GTPase activating protein and VPS9 domains 1 (GAPVD1) in Chlorocebus sabaeus [A0A0D9RMG1]

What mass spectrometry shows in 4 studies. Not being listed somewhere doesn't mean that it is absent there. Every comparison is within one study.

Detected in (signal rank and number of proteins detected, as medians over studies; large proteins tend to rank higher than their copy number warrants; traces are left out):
COS-7 cells — rank 1900 of 7900 (1 study)
Vero E6 cells — rank 1800 of 5100 (2 studies, 1300 to 2200)
Vero E6 cells (Chlorocebus sabaeus with Severe acute respiratory syndrome coronavirus 2) — rank 1700 of 4400 (3 studies, 1400 to 1800)